== Danio rerio ncaldb Neurocalcin-delta B [Q6AXL4] ==

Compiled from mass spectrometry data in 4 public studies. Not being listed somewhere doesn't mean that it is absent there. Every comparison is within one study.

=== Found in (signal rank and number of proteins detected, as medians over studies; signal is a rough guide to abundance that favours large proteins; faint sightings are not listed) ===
retina | #97 of 1300 (1 study)
brain | #240 of 800 (1 study)
eye | #800 of 2700 (1 study)
atrium | #3200 of 5300 (1 study)

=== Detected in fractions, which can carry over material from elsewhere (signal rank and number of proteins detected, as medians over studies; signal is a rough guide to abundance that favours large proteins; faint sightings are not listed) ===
retina photoreceptors, outer segments | #200 of 1000 (1 study)

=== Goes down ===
bbs1 knockout vs wild type — whole eyes of adult zebrafish — 2.9x (n=4)